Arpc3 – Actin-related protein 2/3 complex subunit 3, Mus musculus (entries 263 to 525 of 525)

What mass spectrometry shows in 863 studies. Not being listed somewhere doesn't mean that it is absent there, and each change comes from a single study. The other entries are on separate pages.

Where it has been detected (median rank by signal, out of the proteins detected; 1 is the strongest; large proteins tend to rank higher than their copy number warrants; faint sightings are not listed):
  ventral mesencephalon [#690 of 1500 (1 study)]
  soleus muscle [#1200 of 4500 (6 studies, 780 to 2000)]
  2-cell embryo [#770 of 1800 (2 studies, 640 to 900)]
  tendon [#990 of 3000 (2 studies, 700 to 1300)]
  Purkinje cells [#930 of 2600 (1 study)]
  colon crypt stem cells [#730 of 1600 (1 study)]
  embryonic stem cells [#1300 of 5000 (25 studies, middle half 1000 to 1700)]
  full-grown oocytes [#1000 of 3200 (2 studies, 910 to 1200)]
  heart left ventricle [#1100 of 3500 (6 studies, 730 to 3200)]
  C2C12 cells [#1400 of 6100 (2 studies, 400 to 2500)]
  ileum [#740 of 1600 (3 studies, 520 to 790)]
  LLC cells [#1400 of 5500 (1 study)]
  liver endothelial cells [#1200 of 4100 (1 study)]
  cortical thymic epithelial cells [#1000 of 2900 (1 study)]
  mesangial cells [#1100 of 3500 (1 study)]
  N9 microglia [#1500 of 6300 (1 study)]
  muscle satellite cells [#1000 of 2700 (1 study)]
  type II pneumocytes [#780 of 1600 (1 study)]
  sperm [#1300 of 4600 (2 studies, 1100 to 1500)]
  B16-F10 cells [#1700 of 7400 (1 study)]
  KPK cells [#1200 of 3700 (1 study)]
  adipose tissue [#1600 of 6500 (1 study)]
  MIN6 cells [#1500 of 5600 (2 studies, 1000 to 2000)]
  kidney abscess (Mus musculus with Staphylococcus aureus) [#910 of 2100 (1 study)]
  skeletal muscle [#1200 of 3700 (12 studies, middle half 1100 to 1400)]
  head [#1500 of 5800 (1 study)]
  Hoxb8-FL cells [#1000 of 2600 (1 study)]
  hepatocellular carcinoma tumor [#690 of 1100 (1 study)]
  cardiac endothelial cells [#960 of 2100 (1 study)]
  CT26 cells [#960 of 2100 (1 study)]
  MPC3 cells [#1100 of 2500 (1 study)]
  kidney cortex [#870 of 1700 (2 studies, 700 to 1000)]
  retinal progenitor cells [#1500 of 4700 (1 study)]
  gastrocnemius muscle [#1200 of 3400 (5 studies, 1100 to 2000)]
  kidney (Mus musculus with Mouse kidney parvovirus) [#970 of 2100 (1 study)]
  cornea [#730 of 1100 (1 study)]
  skeletal muscle fibers [#940 of 1800 (1 study)]
  testis [#1600 of 5200 (9 studies, middle half 770 to 2200)]
  Th2 cells [#1900 of 7200 (2 studies, 370 to 3400)]
  diaphragm [#1700 of 6100 (1 study)]
  KP-1 cells [#1300 of 3600 (1 study)]
  cerebrospinal fluid [#1100 of 2500 (2 studies, 880 to 1400)]
  1-cell embryo [#1000 of 2000 (2 studies, 680 to 1300)]
  colon secretory progenitor cells [#770 of 1100 (1 study)]
  cardiomyocytes [#1700 of 5800 (2 studies, 1400 to 2100)]
  reticulocytes [#1000 of 2000 (1 study)]
  spermatocytes [#2000 of 7000 (1 study)]
  alveolar type 2 cells [#1400 of 3700 (1 study)]
  midbrain [#1700 of 5100 (1 study)]
  tibialis anterior muscle [#1300 of 3000 (1 study)]
  spermatogonia [#1900 of 5900 (2 studies, 1200 to 2500)]
  embryo head [#2100 of 7400 (1 study)]
  mixed forebrain culture [#1400 of 3300 (1 study)]
  urine [#1100 of 2000 (1 study)]
  trachea [#870 of 1300 (1 study)]
  colon epithelium (Mus musculus with Citrobacter rodentium) [#1900 of 6300 (1 study)]
  forebrain excitatory neurons [#1700 of 4700 (1 study)]
  podocytes [#1800 of 5500 (2 studies, 750 to 2900)]
  intestinal crypts [#1600 of 4100 (1 study)]
  oocytes [#1300 of 2800 (4 studies, 970 to 1600)]
  pulmonary artery smooth muscle cells [#1200 of 2200 (1 study)]
  lineage-negative bone marrow cells [#1600 of 4000 (1 study)]
  glomerular endothelial cells [#1600 of 4000 (1 study)]
  EpH4 cells [#1100 of 1800 (1 study)]
  flexor digitorum brevis muscle [#1100 of 1700 (1 study)]
  cortical astrocytes [#2200 of 6500 (1 study)]
  heart infarct border zone [#1500 of 2900 (1 study)]
  cancer-associated fibroblasts [#2100 of 5500 (1 study)]
  renal proximal tubule cells [#1300 of 2000 (1 study)]
  neural retina [#2300 of 6200 (2 studies, 2100 to 2400)]
  rectus femoris muscle [#1500 of 2700 (1 study)]
  lung tumor-derived cells [#1300 of 2000 (1 study)]
  CGR8 cells [#2600 of 6000 (1 study)]
  lung adenocarcinoma cells [#2500 of 5500 (1 study)]
  activated CD4+ T cells [#2300 of 4400 (1 study)]
  gastruloids [#2500 of 5000 (1 study)]
  ML-1 cells [#2900 of 7000 (1 study)]
  round spermatids [#2700 of 6100 (2 studies)]
  Y1 cells [#2200 of 3400 (1 study)]
  NSC-34 cells [#3200 of 6300 (1 study)]
  mammary xenograft tumor (Homo sapiens with Mus musculus) [#5000 of 8100 (1 study)]

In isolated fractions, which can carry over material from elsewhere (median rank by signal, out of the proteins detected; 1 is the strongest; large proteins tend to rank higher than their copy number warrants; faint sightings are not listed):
  bone marrow neutrophils, neutrophil extracellular traps [#47 of 4600 (1 study)]
  bone marrow, cytoplasm [#70 of 7300 (1 study)]
  RAW264.7 cells, exosomes [#29 of 790 (1 study)]
  bone marrow neutrophils, neutrophil extracellular traps (Mus musculus with SFTS virus) [#69 of 4200 (1 study)]
  T-cell blasts, T-cell immunological synaptosomes [#73 of 3300 (1 study)]
  cortical neurons, membranes [#72 of 1900 (1 study)]
  hippocampus, cytosol [#230 of 7800 (1 study)]
  cortical neuron neurites, neurites [#180 of 4500 (1 study)]
  cortical neuron soma, soma [#230 of 5800 (1 study)]
  T-cell blasts, exosomes [#180 of 3100 (1 study)]
  lung, extracellular vesicles [#170 of 2600 (1 study)]
  bone marrow, membranes [#300 of 8500 (1 study)]
  gonadal white adipocytes, culture medium [#280 of 6900 (1 study)]
  pancreas, extracellular matrix-enriched fraction [#130 of 1200 (1 study)]
  bone marrow-derived macrophages, culture medium [#130 of 1200 (1 study)]
  small intestinal epithelial cells, cytosol [#320 of 4900 (1 study)]
  brain, extracellular vesicles [#280 of 3700 (1 study)]
  lung, nuclear extract [#420 of 7400 (1 study)]
  E0771 LM2 cells, plasma membrane [#280 of 3300 (1 study)]
  MC3T3-E1 cells, matrix vesicles [#200 of 1600 (1 study)]
  small intestinal epithelial cells, membranes [#400 of 6400 (1 study)]
  brain endothelial cells, culture medium [#230 of 2000 (1 study)]
  cerebral cortex, cytosol [#470 of 8200 (1 study)]
  embryonic fibroblasts, chromatin gradient fraction 5 [#130 of 570 (1 study)]
  mesothelial cells, cytosol [#350 of 4200 (1 study)]
  cortical cultures, culture medium (Mus musculus with Human alphaherpesvirus 1) [#270 of 2600 (1 study)]
  embryonic fibroblasts, chromatin gradient fraction 4 [#230 of 1900 (1 study)]
  mesothelial cells, membranes [#420 of 6000 (1 study)]
  cerebral cortex, synaptosomes [#480 of 8100 (1 study)]
  bone marrow c-Kit+ cells, culture medium [#180 of 1000 (1 study)]
  cortical cultures, culture medium [#300 of 2500 (1 study)]
  hippocampus, soluble fraction [#250 of 1500 (1 study)]
  bone marrow-derived macrophages, extracellular vesicles [#190 of 830 (1 study)]
  cancer-associated fibroblasts, culture medium [#390 of 3400 (1 study)]
  striatum, synaptosomes [#590 of 7800 (1 study)]
  brain microvessels, microvascular fragments [#680 of 9100 (1 study)]
  hippocampus, synaptosomes [#400 of 3100 (5 studies, 310 to 680)]
  embryonic stem cells, nucleus [#540 of 5400 (2 studies, 490 to 580)]
  T cells, extracellular vesicles [#180 of 620 (1 study)]
  kidney, nuclear extract [#640 of 7200 (1 study)]
  hippocampus, P2 membrane fraction [#420 of 2900 (1 study)]
  hepatic stellate cells, cytosol [#450 of 3100 (1 study)]
  cytotoxic T cells, culture medium [#260 of 1000 (1 study)]
  Neuro-2a cells, insoluble fraction [#230 of 800 (1 study)]
  hepatic stellate cells, membranes [#520 of 3900 (1 study)]
  macrophages, ribosomes [#320 of 1400 (1 study)]
  cytotoxic T cells, extracellular vesicles [#290 of 1100 (2 studies, 170 to 400)]
  brain endothelial cells, extracellular vesicles [#630 of 4900 (1 study)]
  Engelbreth-Holm-Swarm sarcoma, extracellular matrix [#380 of 1600 (1 study)]
  B16-F10 cells, protein aggregates [#350 of 1400 (1 study)]
  astrocytes, culture medium [#560 of 3400 (1 study)]
  striatum, synaptic membranes [#490 of 2700 (2 studies, 430 to 560)]
  liver, nuclear extract [#780 of 6500 (1 study)]
  cortical neurons, axons [#320 of 1100 (1 study)]
  brain, mitochondria [#480 of 2500 (2 studies, 280 to 680)]
  MH-S cells, extracellular vesicles [#640 of 4300 (1 study)]
  brain, synaptosomes [#440 of 1800 (1 study)]
  splenic dendritic cells, plasma membrane [#400 of 1400 (1 study)]
  cerebral cortex, synaptoneurosomes [#1100 of 8600 (1 study)]
  hippocampus, FACS-sorted mossy fiber synaptosomes [#580 of 2400 (1 study)]
  inferior colliculus, synaptosome-enriched P2 fraction [#830 of 4700 (1 study)]
  RAW264.7 cells, phagosomes [#670 of 2800 (1 study)]
  synaptosomes [#700 of 3000 (1 study)]
  brain, synaptoneurosomes [#880 of 4300 (1 study)]
  GT1-7 cells, light organelle pellet [#800 of 3500 (1 study)]
  intestinal organoids, mitochondria [#710 of 2700 (1 study)]
  iKras PDAC cells, OOPS organic phase [#700 of 2600 (1 study)]
  dermal microvascular endothelial cells, extracellular vesicles [#800 of 3300 (1 study)]
  retina, membranes [#930 of 4200 (1 study)]
  pancreatic cancer cells, culture medium [#770 of 2800 (1 study)]
  frontal cortex, synaptosomes [#820 of 3100 (1 study)]
  liver, membranes [#870 of 3500 (1 study)]
  embryonic fibroblasts, membranes [#920 of 3700 (1 study)]
  stem cells, chromatin [#1000 of 4300 (1 study)]
  brain, synaptic vesicles [#880 of 3100 (1 study)]
  brown adipocytes, mitochondria [#900 of 3200 (1 study)]
  prefrontal cortex, synaptic membranes [#900 of 3100 (1 study)]
  C2C12 cells, nucleus [#1300 of 5800 (1 study)]
  GT1-7 cells, mitochondria [#1000 of 3400 (1 study)]
  liver, cytoplasm [#1400 of 6600 (1 study)]
  spinal cord, insoluble fraction [#1100 of 3800 (1 study)]
  C2C12 cells, cytoplasm [#1700 of 6900 (1 study)]

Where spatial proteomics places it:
  actin cytoskeleton [kidney, liver, tibialis anterior muscle]

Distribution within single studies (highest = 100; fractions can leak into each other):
  spleen 100, lung 65, telencephalon 61, heart 53, down to kidney 45
  spleen 100, thymus 54, lung 45, kidney 8
  cultured microglia 100, microglia 51, BV-2 cells 32
  hippocampus 100, cerebral cortex 94, cerebellum 42
  brain 100, kidney 58, liver 56
  bone marrow 100, spleen 99, brain 71, large intestine 52, down to liver 18
  fractions of neural stem cells: cytosol 100, whole 58, nucleus 27
  fractions of 4T1 cells: blebbisomes 100, large extracellular vesicles 46, 2800 g pellet 37, motile vesicles 28, down to small extracellular vesicles 16

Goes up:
  obese vs lean mice, ultracentrifugation-isolated AdEVs — adipocyte-derived extracellular vesicles from epididymal white adipose tissue of male C57BL/6J mice, isolated by ultracentrifugation — 2.1x (n=4)
  high-fat diet vs regular chow diet, 3 months — aorta of Ldlr-deficient mice — 1.5x (n=4)
  rapamycin vs no rapamycin, both with anti-IgM + anti-CD40 + IL-4 — primary B cells from mouse lymph nodes, activated in culture — 1.7x (n=3)
  LPS (48 h) vs unchallenged, wild type mice — bronchoalveolar lavage fluid of mice — 4.5x
  LPS (48 h) vs unchallenged, mannose receptor knockout mice — bronchoalveolar lavage fluid of mice — 3.2x
  18 months vs 3 months of age, A30P transgenic — cerebrospinal fluid of mice — 3.4x (n=6)
  DSS colitis day 38 vs healthy — decellularized extracellular matrix of colon from mice — 1.8x (n=5)
  8 weeks high-fat diet vs 8 weeks regular chow — epididymal visceral white adipose tissue of mice — 4.8x (n=5)
  4 weeks high-fat diet then 4 weeks chow vs 8 weeks regular chow — epididymal visceral white adipose tissue of mice — 6.6x (n=5)
  48 h vs 0 h — mouse embryonic stem cell-derived gastruloids — 2.1x (n=3)
  72 h vs 0 h — mouse embryonic stem cell-derived gastruloids — 2.1x (n=3)
  96 h vs 0 h — mouse embryonic stem cell-derived gastruloids — 1.9x (n=3)
  120 h vs 0 h — mouse embryonic stem cell-derived gastruloids — 2.1x (n=3)
  heterozygous Chchd10 mutant knock-in vs wild type — heart tissue of mice — 1.5x (n=4)
  day 4 neutrophils vs day 0 progenitors, control cells — neutrophils differentiated from mouse Hoxb8 cells for 4 days vs mouse Hoxb8 cell-derived progenitors, before differentiation — 2.7x (n=3)
  Pam3CSK4 (100 ng/mL, 6 h) vs untreated — immortalized bone-marrow-derived macrophages from mice — 1.9x (n=3)
  extracellular Kdo2-lipid A (1 ng/mL, 24 h) vs untreated — immortalized bone-marrow-derived macrophages from mice — 1.6x (n=3)
  Pam3CSK4 priming then transfected Kdo2-lipid A vs untreated — immortalized bone-marrow-derived macrophages from mice — 1.7x (n=3)
  Pam3CSK4 priming then transfected lipid IVa vs untreated — immortalized bone-marrow-derived macrophages from mice — 1.5x (n=3)
  unilateral ureteral obstruction vs sham operation — kidney of adult mice — 1.9x (n=5)
  K6W-Ub transgenic vs wild type, at postnatal day 1 — whole lenses of postnatal day 1 C57BL/6J mice — 1.4x (n=3)
  NPLC0393 vs no NPLC0393, both with CCl4 — liver of male C57BL/6 mice — 1.3x (n=3)
  hepatocyte Tsc1 knockout with RagA GTP vs wild type — livers of adult female mice after 24 h fasting — 1.3x (n=4)
  lorlatinib vs DMSO — mouse lung tumor-derived cells expressing Eml4-Alk variant 3 — 1.9x (n=4)
  IgE and IL-33 vs untreated — cultured primary mouse mast cells — 1.6x (n=4)
  E17 vs E15.5 — polysome fraction from neocortex of CD-1 mice — 1.9x (n=3)
  postnatal day 15 vs day 10 — oocytes isolated from mouse ovaries — 1.6x (n=6)
  beta-cell Atg7 knockout vs littermate control — islets of Langerhans from young adult mice — 1.3x (n=3)
  Pkp2 conditional knockout vs control — right ventricle of mice — 1.8x (n=5)
  imiquimod with vehicle gel vs vehicle gel only — back skin of adult mice — 1.6x (n=6)
  4 weeks vs 1 week of age — spleen of C57BL/6J mice — 2.1x (n=10)
  smooth muscle-specific LRP1 knockout vs wild type — superior mesenteric artery of 14-week-old mice — 2.1x (n=4)
  human aromatase overexpression (AROM+) vs wild type — testis of 11-month-old male mice — 2.4x (n=3)

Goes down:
  LPS + IL-4 stimulation vs naive — primary B cells from mouse lymph nodes, activated in culture — 1.7x (n=3)
  activated vs naive — primary B cells from mouse lymph nodes — 2x (n=3)
  LPS and IL-4 (24 h) vs naive — CD19+ B cells sorted from lymph nodes of adult C57BL/6 mice — 1.8x (n=3)
  anti-CD40 + IL-4 (40 h) vs naive — B cells purified from lymph nodes of adult C57BL/6 mice — 1.9x (n=3)
  anti-IgM (40 h) vs naive — B cells purified from lymph nodes of adult C57BL/6 mice — 2.3x (n=3)
  anti-IgM + anti-CD40 (40 h) vs naive — B cells purified from lymph nodes of adult C57BL/6 mice — 2.7x (n=3)
  anti-IgM + anti-CD40 + IL-4 (40 h) vs naive — B cells purified from lymph nodes of adult C57BL/6 mice — 2.8x (n=3)
  anti-IgM + IL-4 (40 h) vs naive — B cells purified from lymph nodes of adult C57BL/6 mice — 2.7x (n=3)
  quizartinib (24 h) vs untreated — mouse Ba/F3 cells expressing FLT3-ITD with the insertion in the juxtamembrane domain — 1.9x (n=4)
  PGN4.9 nanoadjuvant vs no nanoadjuvant, in IL-4-polarised macrophages — bone marrow-derived macrophages from C57BL/6 mice differentiated in culture with M-CSF — 1.9x (n=3)
  leukemia with homozygous mutant IL7R vs control pro/pre-B cells — sorted CD45-intermediate B220-intermediate IgM-negative pro- and pre-B cell precursors from bone marrow of mice — 1.5x (n=3)
  CD3/CD28 stimulation for 48 h vs not stimulated, Foxk1 knockout — CD8+ T cells from wild-type mice — 1.8x (n=4)
  neonatal vs normal-hearing adult — cochleae of male BALB/c mice vs cochleae of adult male BALB/c mice — 2.4x (n=3)
  wild-type C. rodentium-attached cells (6 dpi) vs uninfected — EpCAM+ colonic epithelial cells sorted from distal colon of C57BL/6 mice — 1.9x (n=3)
  CRM12 C. rodentium-attached cells (6 dpi) vs uninfected — EpCAM+ colonic epithelial cells sorted from distal colon of C57BL/6 mice — 2.2x (n=3)
  CYLD-deficient vs wild-type, day 4 of reprogramming — mouse embryonic fibroblasts and early iPSC colonies during reprogramming with Yamanaka factors — 1.5x (n=3)
  Dmxl1 and Dmxl2 double knockout vs control sgRNA — conditioned Opti-MEM medium (secretome) of doxycycline-induced Cas9 mouse embryonic fibroblasts — 1.5x (n=5)
  epiblast-like stem cells (72 h) vs 2iL ground state — mouse E14Tg2a embryonic stem cells — 1.6x (n=3)
  wild-type Citrobacter rodentium infection vs uninfected — intestinal epithelial cells isolated from the colon of mice — 1.5x (n=2)
  DEN-induced tumor vs saline-treated liver — mitochondria isolated from liver of adult C3H/HeJ mice — 4.1x (n=8)
  lanifibranor (30 mg/kg, 21 days) vs vehicle — liver of female Lal-/- (lysosomal acid lipase-deficient) mice — 1.7x (n=4)
  day 21 vs day 7 of osteogenic differentiation — matrix vesicles isolated from extracellular matrix of MC3T3-E1 mouse osteoblast cultures — 1.7x (n=3)
  Mycobacterium abscessus infection vs uninfected — microvesicles isolated from culture medium of mouse RAW 264.7 macrophages — 1.5x (n=3)

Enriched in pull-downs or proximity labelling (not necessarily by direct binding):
  GFP-Eps8 pull-down vs GFP alone, both untreated — anti-GFP pull-downs from mouse CAD cells — quantified only in Eps8 untreated (n=5)
  GFP-Eps8 pull-down vs GFP alone, both treated with 50 µM CK-666 for 1 h — anti-GFP pull-downs from mouse CAD cells — quantified only in Eps8 CK-666 (n=5)
  PI(4,5)P2 beads vs control beads — PIP-bead pull-downs from mouse CD4+ T cells — quantified only in PI(4,5)P2 (n=2)
  AP-2 alpha immunoprecipitation vs control IgG immunoprecipitation — anti-AP-2 alpha and control IgG immunoprecipitates from cerebellum of 8-week-old wild-type mice — quantified only in AP-2 alpha IP (n=4)
  HDAC6 pull-down in wild-type vs HDAC6 knockout cells, both infected with influenza A virus — anti-HDAC6 pull-downs from mouse fibroblast cells — 17x (n=3)
  CLOCK pull-down vs IgG control, ZT4 — chromatin immunoprecipitates from formaldehyde-crosslinked lung of C57BL/6N mice — 2.2x (n=3)

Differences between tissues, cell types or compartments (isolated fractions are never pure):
  big EVs vs small EVs — Mus musculus 4T1 cells — 10x higher (n=3)
  MoVes vs small EVs — extracellular vesicles from mouse 4T1 breast cancer cells — 1.7x higher (n=3)
  MoVes vs large EVs — extracellular vesicles from mouse 4T1 breast cancer cells — 1.9x lower (n=3)
  brain capillary fraction vs whole brain lysate — Mus musculus — 2.2x lower (n=4)
  cerebellum vs frontal cortex — Mus musculus — 1.5x lower (n=8)
  GFP-positive interneurons vs GFP-negative cells, both from sham mice — Mus musculus — 2.1x lower (n=6)
  GFP-positive interneurons vs GFP-negative cells, both sham — Mus musculus — 2.4x lower (n=6)
  dorsal spinal cord vs dorsal root ganglia — Mus musculus — 1.7x higher (n=6)
  hippocampus vs cerebral cortex — Mus musculus — 1.6x higher (n=16)
  kidney vs brain — Mus musculus — 1.8x lower (n=2)
  liver vs brain — Mus musculus — 1.7x lower (n=2)
  pericentric heterochromatin vs whole nuclei, liver — Mus musculus liver — quantified only in liver nuclei (n=3)
  liver vs brain — Mus musculus — 1.8x lower (n=2)
  lung vs kidney — Mus musculus — 4.7x higher (n=3)
  lung vs liver — Mus musculus membranes — 2.4x higher (n=3)
  lung vs liver, ZT7 — Mus musculus nuclear extract — 1.8x higher (n=3)
  mesangial cells vs endothelial cells — Mus musculus — 1.6x higher (n=5)
  nucleus vs whole cell input — mouse neural stem cells — 2.2x lower (n=4)
  nucleus vs cytosol — mouse neural stem cells — 3.9x lower (n=4)
  sorted mast cells vs total peritoneal exudate cells — Mus musculus — 2.2x lower (n=6)
  podocytes vs endothelial cells — Mus musculus — 2.6x higher (n=5)
  TIS vs parental cell lysate — Mus musculus T-cell blasts — 10x higher (n=3)
  exosomes vs parental cell lysate — Mus musculus T-cell blasts — 5.2x higher (n=3)
  TIS vs parental cell lysate — Mus musculus T-cell blasts — 12x higher (n=3)
  exosomes vs parental cell lysate — Mus musculus T-cell blasts — 3.2x higher (n=3)
  thymus vs spleen — Mus musculus — 2.1x lower (n=3)

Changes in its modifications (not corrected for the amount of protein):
  S174 phosphorylation (Q9JM76): pilocarpine-induced status epilepticus vs mock treatment, both 24 h after, diazepam given to both — hippocampus of adult male C57BL/6N mice — 1.7x higher (n=4)
  Y47 phosphorylation (Q9JM76): Fgfr2 lacking exon 18 fused to Bicc1 vs full-length Fgfr2 fused to Bicc1 — mouse NMuMG mammary epithelial cells stably expressing the indicated construct — 2.3x higher (n=3)
  Y47 phosphotyrosine (Q9JM76): Fgfr2 lacking exon 18 vs full-length Fgfr2 — mouse NMuMG mammary epithelial cells stably expressing the indicated construct — 1.9x higher (n=3)